B7Z9B1 cDNA FLJ52398, highly similar to Cadherin-13, Homo sapiens

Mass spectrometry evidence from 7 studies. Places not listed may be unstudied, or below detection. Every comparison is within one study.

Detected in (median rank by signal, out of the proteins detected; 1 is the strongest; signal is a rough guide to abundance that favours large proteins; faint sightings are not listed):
• coronary artery smooth muscle cells; rank 270 of 3600 (2 studies, 220 to 320)
• mitral valve; rank 140 of 780 (1 study)
• gingival fibroblasts (Homo sapiens with Human alphaherpesvirus 1); rank 1800 of 5200 (1 study)
• craniopharyngioma; rank 1900 of 5300 (1 study)

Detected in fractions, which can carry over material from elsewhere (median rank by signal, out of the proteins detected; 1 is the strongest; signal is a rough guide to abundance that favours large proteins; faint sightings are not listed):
• RPE-1 cells, cell-derived extracellular matrix; rank 270 of 1200 (1 study)

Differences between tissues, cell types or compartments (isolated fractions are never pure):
• blood vessels vs alveoli [laser-microdissected formalin-fixed paraffin-embedded lung sections from people with idiopathic pulmonary fibrosis]: 7.7-fold higher (n=3)